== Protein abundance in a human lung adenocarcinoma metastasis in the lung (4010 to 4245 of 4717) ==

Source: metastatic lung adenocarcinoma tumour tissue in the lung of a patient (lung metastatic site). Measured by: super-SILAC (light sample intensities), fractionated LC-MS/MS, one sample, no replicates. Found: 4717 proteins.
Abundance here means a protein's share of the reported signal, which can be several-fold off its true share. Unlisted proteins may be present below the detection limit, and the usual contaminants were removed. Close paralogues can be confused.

4010. NDE1/NDEL1 Nuclear distribution protein nudE homolog 1 — 2.3 ppm
4011. PHLDB2 Pleckstrin homology-like domain family B member 2 — 2.3 ppm
4012. CCDC9 Coiled-coil domain-containing protein 9 — 2.3 ppm
4013. NCOR2 Nuclear receptor corepressor 2 — 2.3 ppm
4014. CCDC25 Coiled-coil domain-containing protein 25 — 2.3 ppm
4015. L3HYPDH Trans-3-hydroxy-L-proline dehydratase — 2.3 ppm
4016. KLHDC4 Kelch domain-containing protein 4 — 2.3 ppm
4017. DICER1 Endoribonuclease Dicer — 2.3 ppm
4018. SIGMAR1 Sigma non-opioid intracellular receptor 1 — 2.3 ppm
4019. WDR48 WD repeat-containing protein 48 — 2.3 ppm
4020. PI4KA Phosphatidylinositol 4-kinase alpha — 2.3 ppm
4021. COA4 Cytochrome c oxidase assembly factor 4 homolog, mitochondrial — 2.3 ppm
4022. TTC5 Tetratricopeptide repeat protein 5 — 2.3 ppm
4023. RFTN1 Raftlin — 2.3 ppm
4024. GOLPH3L Golgi phosphoprotein 3-like — 2.3 ppm
4025. BTF3 Transcription factor BTF3 — 2.3 ppm
4026. PIGK GPI-anchor transamidase — 2.3 ppm
4027. QRSL1 Glutamyl-tRNA(Gln) amidotransferase subunit A, mitochondrial — 2.3 ppm
4028. EVL Ena/VASP-like protein — 2.3 ppm
4029. PROCR Endothelial protein C receptor — 2.3 ppm
4030. GEMIN4 Gem-associated protein 4 — 2.3 ppm
4031. TBC1D22A TBC1 domain family member 22A — 2.3 ppm
4032. SPEN Msx2-interacting protein — 2.3 ppm
4033. MTM1 Myotubularin — 2.3 ppm
4034. SNTB1 Beta-1-syntrophin — 2.3 ppm
4035. XP_005257815 — 2.2 ppm
4036. FILIP1L Filamin A-interacting protein 1-like — 2.2 ppm
4037. RRP8 Ribosomal RNA-processing protein 8 — 2.2 ppm
4038. MICAL1 [F-actin]-monooxygenase MICAL1 — 2.2 ppm
4039. STAP2 Signal-transducing adaptor protein 2 — 2.2 ppm
4040. IWS1 Protein IWS1 homolog — 2.2 ppm
4041. NOB1 RNA-binding protein NOB1 — 2.2 ppm
4042. FBXL18 F-box/LRR-repeat protein 18 — 2.2 ppm
4043. UTP6 U3 small nucleolar RNA-associated protein 6 homolog — 2.2 ppm
4044. C1R Complement C1r subcomponent — 2.2 ppm
4045. TOR1A Torsin-1A — 2.2 ppm
4046. PMS2 Mismatch repair endonuclease PMS2 — 2.2 ppm
4047. SMAD4 Mothers against decapentaplegic homolog 4 — 2.2 ppm
4048. DAGLB Diacylglycerol lipase-beta — 2.2 ppm
4049. PSTPIP2 Proline-serine-threonine phosphatase-interacting protein 2 — 2.2 ppm
4050. TRAPPC2L Trafficking protein particle complex subunit 2-like protein — 2.2 ppm
4051. TRRAP Transformation/transcription domain-associated protein — 2.2 ppm
4052. LSG1 Large subunit GTPase 1 homolog — 2.2 ppm
4053. THOC7 THO complex subunit 7 — 2.2 ppm
4054. ARHGEF2 Rho guanine nucleotide exchange factor 2 — 2.2 ppm
4055. SLC25A19 Mitochondrial thiamine pyrophosphate carrier — 2.1 ppm
4056. ECSIT Evolutionarily conserved signaling intermediate in Toll pathway, mitochondrial — 2.1 ppm
4057. CPNE8/CPNE9/CPNE5 Copine-8 — 2.1 ppm
4058. XP_005270730 — 2.1 ppm
4059. ITPRID2 Protein ITPRID2 — 2.1 ppm
4060. EDC3 Enhancer of mRNA-decapping protein 3 — 2.1 ppm
4061. RNF31 E3 ubiquitin-protein ligase RNF31 — 2.1 ppm
4062. AFG2B ATPase family gene 2 protein homolog B — 2.1 ppm
4063. EPB41L1 Band 4.1-like protein 1 — 2.1 ppm
4064. ARAF Serine/threonine-protein kinase A-Raf — 2.1 ppm
4065. NIPBL Nipped-B-like protein — 2.1 ppm
4066. WDR4 tRNA (guanine-N(7)-)-methyltransferase non-catalytic subunit WDR4 — 2.1 ppm
4067. ABR Active breakpoint cluster region-related protein — 2.1 ppm
4068. MIS12 Protein MIS12 homolog — 2.1 ppm
4069. CHD2 Chromodomain-helicase-DNA-binding protein 2 — 2.1 ppm
4070. CRISP3 Cysteine-rich secretory protein 3 — 2.1 ppm
4071. WIPF2 WAS/WASL-interacting protein family member 2 — 2.1 ppm
4072. NUDT14 Uridine diphosphate glucose pyrophosphatase NUDT14 — 2.1 ppm
4073. SARG Specifically androgen-regulated gene protein — 2.1 ppm
4074. KHNYN Protein KHNYN — 2.1 ppm
4075. TBC1D13 TBC1 domain family member 13 — 2.1 ppm
4076. VPS37A Vacuolar protein sorting-associated protein 37A — 2 ppm
4077. PBXIP1 Pre-B-cell leukemia transcription factor-interacting protein 1 — 2 ppm
4078. SLC35E1 Solute carrier family 35 member E1 — 2 ppm
4079. ISY1 Pre-mRNA-splicing factor ISY1 homolog — 2 ppm
4080. FNDC3A Fibronectin type-III domain-containing protein 3A — 2 ppm
4081. PRIM1 DNA primase small subunit — 2 ppm
4082. NADSYN1 Glutamine-dependent NAD(+) synthetase — 2 ppm
4083. CUSTOS Protein CUSTOS — 2 ppm
4084. SGF29 SAGA-associated factor 29 — 2 ppm
4085. MMAB Corrinoid adenosyltransferase MMAB — 2 ppm
4086. KIF13B Kinesin-like protein KIF13B — 2 ppm
4087. NAGLU Alpha-N-acetylglucosaminidase — 2 ppm
4088. DHX33 ATP-dependent RNA helicase DHX33 — 2 ppm
4089. MPO Myeloperoxidase — 2 ppm
4090. ARHGAP12 Rho GTPase-activating protein 12 — 2 ppm
4091. CNOT6L CCR4-NOT transcription complex subunit 6-like — 2 ppm
4092. C1orf50 Uncharacterized protein C1orf50 — 2 ppm
4093. KIAA1671 Uncharacterized protein KIAA1671 — 2 ppm
4094. DCAF8 DDB1- and CUL4-associated factor 8 — 2 ppm
4095. POLR1F DNA-directed RNA polymerase I subunit RPA43 — 2 ppm
4096. SRGAP2 SLIT-ROBO Rho GTPase-activating protein 2 — 2 ppm
4097. TOMM20 Mitochondrial import receptor subunit TOM20 homolog — 2 ppm
4098. TSPAN15 Tetraspanin-15 — 2 ppm
4099. HAX1 HCLS1-associated protein X-1 — 2 ppm
4100. STX10 Syntaxin-10 — 1.9 ppm
4101. ATXN2 Ataxin-2 — 1.9 ppm
4102. NDUFAF1 Complex I intermediate-associated protein 30, mitochondrial — 1.9 ppm
4103. PARS2 Probable proline--tRNA ligase, mitochondrial — 1.9 ppm
4104. CCDC97 Coiled-coil domain-containing protein 97 — 1.9 ppm
4105. ZGPAT Zinc finger CCCH-type with G patch domain-containing protein — 1.9 ppm
4106. RFC1 Replication factor C subunit 1 — 1.9 ppm
4107. PMM1 Phosphomannomutase 1 — 1.9 ppm
4108. TERF2IP Telomeric repeat-binding factor 2-interacting protein 1 — 1.9 ppm
4109. PROS1 Vitamin K-dependent protein S — 1.9 ppm
4110. NUF2 Kinetochore protein Nuf2 — 1.9 ppm
4111. MRPS11 Small ribosomal subunit protein uS11m — 1.9 ppm
4112. XP_006714577 — 1.9 ppm
4113. SRBD1 S1 RNA-binding domain-containing protein 1 — 1.9 ppm
4114. SPATS2 Spermatogenesis-associated serine-rich protein 2 — 1.9 ppm
4115. CCNT1 Cyclin-T1 — 1.9 ppm
4116. MIS18A Protein Mis18-alpha — 1.9 ppm
4117. SFXN4 Sideroflexin-4 — 1.9 ppm
4118. GGPS1 Geranylgeranyl pyrophosphate synthase — 1.9 ppm
4119. DEF6 Differentially expressed in FDCP 6 homolog — 1.9 ppm
4120. REL Proto-oncogene c-Rel — 1.9 ppm
4121. PDE6D Retinal rod rhodopsin-sensitive cGMP 3',5'-cyclic phosphodiesterase subunit delta — 1.9 ppm
4122. RAPH1 Ras-associated and pleckstrin homology domains-containing protein 1 — 1.9 ppm
4123. GAB1 GRB2-associated-binding protein 1 — 1.9 ppm
4124. IQGAP3 Ras GTPase-activating-like protein IQGAP3 — 1.9 ppm
4125. RIF1 Telomere-associated protein RIF1 — 1.9 ppm
4126. TOM1L1 TOM1-like protein 1 — 1.9 ppm
4127. ACAT2 Acetyl-CoA acetyltransferase, cytosolic — 1.9 ppm
4128. MTHFD1L Monofunctional C1-tetrahydrofolate synthase, mitochondrial — 1.9 ppm
4129. PLEKHF2 Pleckstrin homology domain-containing family F member 2 — 1.9 ppm
4130. DOHH Deoxyhypusine hydroxylase — 1.9 ppm
4131. GPSM3 G-protein-signaling modulator 3 — 1.9 ppm
4132. ZDHHC13 Palmitoyltransferase ZDHHC13 — 1.9 ppm
4133. GDA Guanine deaminase — 1.9 ppm
4134. RAP1GAP2 Rap1 GTPase-activating protein 2 — 1.9 ppm
4135. AVEN Cell death regulator Aven — 1.9 ppm
4136. MGLL Monoglyceride lipase — 1.9 ppm
4137. RCC1L RCC1-like G exchanging factor-like protein — 1.9 ppm
4138. SRA1 Steroid receptor RNA activator 1 — 1.9 ppm
4139. VPS39 Vam6/Vps39-like protein — 1.9 ppm
4140. SHPK Sedoheptulokinase — 1.9 ppm
4141. C17orf75 Protein Njmu-R1 — 1.9 ppm
4142. MIER1 Mesoderm induction early response protein 1 — 1.9 ppm
4143. VAV2 Guanine nucleotide exchange factor VAV2 — 1.9 ppm
4144. TASOR Protein TASOR — 1.9 ppm
4145. MRM3 rRNA methyltransferase 3, mitochondrial — 1.8 ppm
4146. F12 Coagulation factor XII — 1.8 ppm
4147. TRIM5 Tripartite motif-containing protein 5 — 1.8 ppm
4148. TCEAL3/TCEAL5 Transcription elongation factor A protein-like 3 — 1.8 ppm
4149. SAMD9 Sterile alpha motif domain-containing protein 9 — 1.8 ppm
4150. MACO1 Macoilin — 1.8 ppm
4151. GNB1L Guanine nucleotide-binding protein subunit beta-like protein 1 — 1.8 ppm
4152. CAV2 Caveolin-2 — 1.8 ppm
4153. NOL9 Polynucleotide 5'-hydroxyl-kinase NOL9 — 1.8 ppm
4154. SLC39A14 Metal cation symporter ZIP14 — 1.8 ppm
4155. XP_006723635 — 1.8 ppm
4156. POM121C/POM121 Nuclear envelope pore membrane protein POM 121C — 1.8 ppm
4157. CDC37L1 Hsp90 co-chaperone Cdc37-like 1 — 1.8 ppm
4158. ADPRH ADP-ribosylhydrolase ARH1 — 1.8 ppm
4159. TSEN15 tRNA-splicing endonuclease subunit Sen15 — 1.8 ppm
4160. BAZ1A Bromodomain adjacent to zinc finger domain protein 1A — 1.8 ppm
4161. XP_005245344 — 1.8 ppm
4162. XP_005271048 — 1.8 ppm
4163. ITGAM Integrin alpha-M — 1.8 ppm
4164. ARIH2 E3 ubiquitin-protein ligase ARIH2 — 1.8 ppm
4165. TERF2 Telomeric repeat-binding factor 2 — 1.8 ppm
4166. PIP4P1 Type 1 phosphatidylinositol 4,5-bisphosphate 4-phosphatase — 1.8 ppm
4167. GATC Glutamyl-tRNA(Gln) amidotransferase subunit C, mitochondrial — 1.8 ppm
4168. MARCHF5 E3 ubiquitin-protein ligase MARCHF5 — 1.8 ppm
4169. MEPCE 7SK snRNA methylphosphate capping enzyme — 1.8 ppm
4170. PTPRE Receptor-type tyrosine-protein phosphatase epsilon — 1.8 ppm
4171. CHD1L Chromodomain-helicase-DNA-binding protein 1-like — 1.7 ppm
4172. NDUFAF3 NADH dehydrogenase [ubiquinone] 1 alpha subcomplex assembly factor 3 — 1.7 ppm
4173. RBM22 Pre-mRNA-splicing factor RBM22 — 1.7 ppm
4174. FTSJ1 tRNA (cytidine(32)/guanosine(34)-2'-O)-methyltransferase — 1.7 ppm
4175. NRF1 Nuclear respiratory factor 1 — 1.7 ppm
4176. TTC4 Tetratricopeptide repeat protein 4 — 1.7 ppm
4177. C2 Complement C2 — 1.7 ppm
4178. YY1/YY2 Transcriptional repressor protein YY1 — 1.7 ppm
4179. USP19 Ubiquitin carboxyl-terminal hydrolase 19 — 1.7 ppm
4180. HJURP Holliday junction recognition protein — 1.7 ppm
4181. MBOAT2 Membrane-bound glycerophospholipid O-acyltransferase 2 — 1.7 ppm
4182. XP_005252424 — 1.7 ppm
4183. CDK6 Cyclin-dependent kinase 6 — 1.7 ppm
4184. RCSD1 CapZ-interacting protein — 1.7 ppm
4185. IREB2 Iron-responsive element-binding protein 2 — 1.7 ppm
4186. KIF21A Kinesin-like protein KIF21A — 1.7 ppm
4187. HYPK Huntingtin-interacting protein K — 1.7 ppm
4188. CAMK1D Calcium/calmodulin-dependent protein kinase type 1D — 1.7 ppm
4189. PTBP2 Polypyrimidine tract-binding protein 2 — 1.7 ppm
4190. CDC40 Pre-mRNA-processing factor 17 — 1.7 ppm
4191. HELZ Probable helicase with zinc finger domain — 1.7 ppm
4192. ICA1 Islet cell autoantigen 1 — 1.7 ppm
4193. IPO8 Importin-8 — 1.7 ppm
4194. ERI1 3'-5' exoribonuclease 1 — 1.7 ppm
4195. RAB11FIP5 Rab11 family-interacting protein 5 — 1.7 ppm
4196. IGF2BP2 Insulin-like growth factor 2 mRNA-binding protein 2 — 1.7 ppm
4197. PTPRA Receptor-type tyrosine-protein phosphatase alpha — 1.7 ppm
4198. GDAP2 Ganglioside-induced differentiation-associated protein 2 — 1.7 ppm
4199. VRK2 Serine/threonine-protein kinase VRK2 — 1.7 ppm
4200. SGTB Small glutamine-rich tetratricopeptide repeat-containing protein beta — 1.7 ppm
4201. PLA2G4A Cytosolic phospholipase A2 — 1.7 ppm
4202. MRPL33 Large ribosomal subunit protein bL33m — 1.7 ppm
4203. SLC5A6 Sodium-dependent multivitamin transporter — 1.7 ppm
4204. PHF8/PHF2 Histone lysine demethylase PHF8 — 1.7 ppm
4205. NAA20 N-alpha-acetyltransferase 20 — 1.7 ppm
4206. MFAP1 Microfibrillar-associated protein 1 — 1.7 ppm
4207. AHCTF1 Protein ELYS — 1.7 ppm
4208. TAB2 TGF-beta-activated kinase 1 and MAP3K7-binding protein 2 — 1.7 ppm
4209. HECTD3 E3 ubiquitin-protein ligase HECTD3 — 1.7 ppm
4210. FAS Tumor necrosis factor receptor superfamily member 6 — 1.7 ppm
4211. SORT1 Sortilin — 1.7 ppm
4212. URI1 Unconventional prefoldin RPB5 interactor 1 — 1.6 ppm
4213. LDLR Low-density lipoprotein receptor — 1.6 ppm
4214. WDR74 WD repeat-containing protein 74 — 1.6 ppm
4215. POU2F1/POU2F2/POU2F3 POU domain, class 2, transcription factor 1 — 1.6 ppm
4216. ADGRG1 Adhesion G-protein coupled receptor G1 — 1.6 ppm
4217. DOCK9 Dedicator of cytokinesis protein 9 — 1.6 ppm
4218. PSMG4 Proteasome assembly chaperone 4 — 1.6 ppm
4219. INTS7 Integrator complex subunit 7 — 1.6 ppm
4220. MSTO1 Protein misato homolog 1 — 1.6 ppm
4221. YIF1B Protein YIF1B — 1.6 ppm
4222. SUGP1 SURP and G-patch domain-containing protein 1 — 1.6 ppm
4223. UEVLD Ubiquitin-conjugating enzyme E2 variant 3 — 1.6 ppm
4224. RBKS Ribokinase — 1.6 ppm
4225. LYRM7 Complex III assembly factor LYRM7 — 1.6 ppm
4226. CTDP1 RNA polymerase II subunit A C-terminal domain phosphatase — 1.6 ppm
4227. PLEKHF1 Pleckstrin homology domain-containing family F member 1 — 1.6 ppm
4228. WAC WW domain-containing adapter protein with coiled-coil — 1.6 ppm
4229. CLYBL Citramalyl-CoA lyase, mitochondrial — 1.6 ppm
4230. PWP1 Periodic tryptophan protein 1 homolog — 1.6 ppm
4231. FNTB Protein farnesyltransferase subunit beta — 1.6 ppm
4232. TTI2 TELO2-interacting protein 2 — 1.6 ppm
4233. SCLY Selenocysteine lyase — 1.6 ppm
4234. PHKA1 Phosphorylase b kinase regulatory subunit alpha, skeletal muscle isoform — 1.6 ppm
4235. ZC3H7B Zinc finger CCCH domain-containing protein 7B — 1.6 ppm
4236. STK17A Serine/threonine-protein kinase 17A — 1.6 ppm
4237. XRN1 5'-3' exoribonuclease 1 — 1.6 ppm
4238. MRPS25 Small ribosomal subunit protein mS25 — 1.6 ppm
4239. XP_006717294 — 1.6 ppm
4240. FKBP11 Peptidyl-prolyl cis-trans isomerase FKBP11 — 1.6 ppm
4241. SYNGR1 Synaptogyrin-1 — 1.5 ppm
4242. NEK7 Serine/threonine-protein kinase Nek7 — 1.5 ppm
4243. WDR46 WD repeat-containing protein 46 — 1.5 ppm
4244. CD99L2 CD99 antigen-like protein 2 — 1.5 ppm
4245. PIK3C3 Phosphatidylinositol 3-kinase catalytic subunit type 3 — 1.5 ppm